**HSP78, Heat shock protein 78, mitochondrial, Saccharomyces cerevisiae [P33416]**

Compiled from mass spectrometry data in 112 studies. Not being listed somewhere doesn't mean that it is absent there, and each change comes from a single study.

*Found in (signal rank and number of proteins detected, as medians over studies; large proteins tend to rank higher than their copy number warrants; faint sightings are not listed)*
  colonies [#310 of 2500 (1 study)]
  meiotic cells [#380 of 2600 (1 study)]
  cultured cells [#470 of 2900 (89 studies, middle half 290 to 680)]
  yeast bread (Triticum aestivum with Saccharomyces cerevisiae) [#590 of 1400 (1 study)]

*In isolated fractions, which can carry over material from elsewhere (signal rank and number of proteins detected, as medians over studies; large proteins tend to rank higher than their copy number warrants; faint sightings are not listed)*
  cultured cells, mitochondria [#76 of 2600 (7 studies, 25 to 220)]
  cultured cells, nucleus [#220 of 3400 (1 study)]
  cultured cells, 3,000 g pellet [#330 of 3900 (1 study)]
  cultured cells, 1,000 g pellet [#360 of 3900 (1 study)]
  cultured cells, vacuoles [#310 of 1200 (3 studies, 210 to 320)]
  cultured cells, soluble fraction [#590 of 2700 (2 studies, 520 to 670)]
  cultured cells, insoluble fraction [#710 of 3300 (1 study)]
  cultured cells, chromatin [#850 of 4600 (1 study)]
  cultured cells, 6,000 g pellet [#830 of 4000 (1 study)]
  cultured cells, crude membranes [#840 of 3500 (1 study)]
  cultured cells, vacuolar membrane [#770 of 2600 (1 study)]

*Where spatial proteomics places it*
  mitochondrion [yeast cells]

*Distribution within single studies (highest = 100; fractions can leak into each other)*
  fractions of cultured cells: whole 100, crude membranes 46, carbonate-washed membranes 41, ER membranes, Rtn1 immunoisolation 35
  fractions of cultured cells: 3,000 g pellet 100, 1,000 g pellet 83, 6,000 g pellet 24, 24,000 g pellet 1, down to 12,000 g pellet 1

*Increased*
  stationary phase vs logarithmic phase, both in YPD medium, in Saccharomyces cerevisiae cells: 3.3× (n=2)
  tunicamycin (4 h) vs untreated, in wild-type Saccharomyces cerevisiae cells grown in SCD medium: 2.9× (n=4)
  rpn4 deletion vs wild type, both untreated, in wild-type Saccharomyces cerevisiae cells grown in SCD medium: 3.5× (n=4)
  37 °C for 30 min vs 25 °C, in Saccharomyces cerevisiae cultures (total lysate): 5.5× (n=3)
  42 °C for 30 min vs 25 °C, in Saccharomyces cerevisiae cultures (total lysate): 5.9× (n=3)
  37 °C for 30 min vs 25 °C, in soluble fraction of Saccharomyces cerevisiae cultures: 5.8× (n=6)
  42 °C for 30 min vs 25 °C, in soluble fraction of Saccharomyces cerevisiae cultures: 6.7× (n=6); this study has 4 more such comparisons
  heat stress 37 °C for 30 min vs 25 °C, both with bortezomib, in Saccharomyces cerevisiae cells in culture, treated with bortezomib: 5.3× (n=3)
  heat stress 42 °C for 30 min vs 25 °C, both with bortezomib, in Saccharomyces cerevisiae cells in culture, treated with bortezomib: 7.6× (n=3)
  replicatively aged vs young cells, both under caloric restriction, in whole-cell extracts of Saccharomyces cerevisiae cells sorted by replicative age: 2.7× (n=3)
  Zeocin vs untreated, in wild-type cells, in chromatin fraction of alpha-factor G1-arrested Saccharomyces cerevisiae cells: 1.4× (n=3)
  tryptophan-lacking vs tryptophan-containing medium, both in hydroxyurea, in ymr1∆ inp53∆ mutant Saccharomyces cerevisiae cells: 1.6× (n=3)
  42 °C for 60 min vs 25 °C, wild type, in Saccharomyces cerevisiae cells: 10× (n=3)
  37 °C for 60 min vs 25 °C, wild type, in Saccharomyces cerevisiae cells: 6.8× (n=2)
  42 °C for 30 min vs 25 °C, control strain, in Saccharomyces cerevisiae anchor-away strain cells: 8.7× (n=3)
  41°C for 4 h vs 25°C, in wild-type, in Saccharomyces cerevisiae BY4741 cells grown in YPD: 8.5× (n=3)
  heat stress (39 C) vs unstressed, in formaldehyde cross-linked total lysate (low-speed clarified) of Saccharomyces cerevisiae cells expressing Myc-tagged Tpk3: 9.3× (n=3)
  heat stress (39 C) vs unstressed, supernatant fraction, in high-speed sedimentation fractions of cross-linked lysate of Saccharomyces cerevisiae cells expressing Myc-tagged Tpk3: 8.9× (n=3)
  2 h glycerol at 37°C vs glucose, wild type, in Saccharomyces cerevisiae BY4741 cells: 3.2× (n=4)
  HARS V133F vs wild-type HARS, in humanized Saccharomyces cerevisiae cells expressing human HARS: 1.9× (n=3)
  desiccated and rehydrated soluble fraction vs total lysate, in clarified lysate of Saccharomyces cerevisiae BY4742 cells from log-phase culture: 1.8× (n=3)
  8 mM DTT (2 h) vs untreated, in whole-cell homogenate of Saccharomyces cerevisiae (strain SSY122) cells grown in SCD medium: 2× (n=3)
  2 ug/ml tunicamycin (3 h) vs untreated, in whole-cell homogenate of Saccharomyces cerevisiae (strain SSY122) cells grown in SCD medium: 2.2× (n=3)
  ethanol vs glucose as carbon source, wild type, in Saccharomyces cerevisiae cells: 4.6× (n=4)
  prior heat shock vs no heat shock, 1 h glucose starvation, in haploid Saccharomyces cerevisiae cells grown in SCD medium: 4.3× (n=4)
  prior heat shock vs no heat shock, 20 h glucose starvation, in haploid Saccharomyces cerevisiae cells grown in SCD medium: 4.2× (n=4)
  prior heat shock vs no heat shock, 1 h glucose starvation with antimycin A, in haploid Saccharomyces cerevisiae cells grown in SCD medium: 5.4× (n=4)
  prior heat shock vs no heat shock, 20 h glucose starvation with antimycin A, in haploid Saccharomyces cerevisiae cells grown in SCD medium: 5.6× (n=4)
  37 °C vs 23 °C in wild type, in mitochondria isolated from Saccharomyces cerevisiae YPH499 cells: 2.6× (n=4)

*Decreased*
  whi2 deletion vs wild type, in Saccharomyces cerevisiae P1 strain colonies grown 4 days on GMA medium: 1.6× (n=3)
  psr1 psr2 double deletion vs wild type, in Saccharomyces cerevisiae P1 strain colonies grown 4 days on GMA medium: 1.7× (n=3)
  nitrogen limitation (C/N 30) vs carbon limitation, in Saccharomyces cerevisiae chemostat cultures at dilution rate 0.2 per hour: 1.4× (n=2)
  nitrogen limitation (C/N 50) vs carbon limitation, in Saccharomyces cerevisiae chemostat cultures at dilution rate 0.2 per hour: 1.4× (n=2)
  12 °C vs 30 °C, in Saccharomyces cerevisiae bioethanol strain Ethanol Red grown in anaerobic glucose-limited chemostats: 2.3× (n=3)
  37 °C for 60 min vs 25 °C, Hsf1-depleted Msn2/4-deleted cells, in Saccharomyces cerevisiae cells: 4.2× (n=3)
  Hsf1 depletion with Msn2/Msn4 deletion vs wild type, at 37 °C for 60 min, in Saccharomyces cerevisiae cells: 10× (n=2)
  Hsf1 depletion with Msn2/Msn4 deletion vs wild type, at 42 °C for 60 min, in Saccharomyces cerevisiae cells: 13× (n=3)
  Hsf1 depletion with Msn2/Msn4 deletion vs control strain, at 25 °C, in Saccharomyces cerevisiae anchor-away strain cells: 2.4× (n=3); this study has 2 more such comparisons
  2 h recovery vs YPE growth, wild type, in Saccharomyces cerevisiae cells: 1.9× (n=3)

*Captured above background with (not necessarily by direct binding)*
  HA-PUB1 WT pull-down vs background control pull-down, in anti-HA pull-downs from Saccharomyces cerevisiae cell lysates: 4.3× (n=5)
  HA-PUB1 mutant N pull-down vs background control pull-down, in anti-HA pull-downs from Saccharomyces cerevisiae cell lysates: 2.6× (n=5)
  His-Hsc82 pull-down vs untagged strain pull-down, in cobalt-affinity pull-downs from UV-irradiated Saccharomyces cerevisiae W303 cells: 6× (n=3)
  His-Hsp90-Bpa pull-down vs untagged strain pull-down, in cobalt-affinity pull-downs from UV-irradiated Saccharomyces cerevisiae W303 cells: 10× (n=3)
  Hsp78-GFP pull-down vs control pull-down, in anti-GFP pull-downs from Saccharomyces cerevisiae cells grown in galactose medium: 770× (n=4)
  Hsp78-GFP pull-down vs control pull-down, both in rho0 cells, in anti-GFP pull-downs from Saccharomyces cerevisiae rho0 cells lacking mitochondrial DNA grown in galactose medium: 330× (n=4)
  intermembrane space APEX vs no APEX, wild type, in streptavidin pull-downs of biotinylated proteins from isolated mitochondria of Saccharomyces cerevisiae: 3.3× (n=4)

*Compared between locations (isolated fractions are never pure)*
  pellet vs supernatant fraction, unstressed, in high-speed sedimentation fractions of cross-linked lysate of Saccharomyces cerevisiae cells expressing Myc-tagged Tpk3: 5.5× lower (n=3)
  Elo3-isolated ER membranes vs whole cell lysate, in Saccharomyces cerevisiae cells expressing Elo3 bait grown in SCD complete medium: 1.8× lower (n=3)
  Rtn1-isolated ER membranes vs whole cell lysate, in Saccharomyces cerevisiae cells expressing Rtn1 bait grown in SCD complete medium: 1.8× lower (n=3)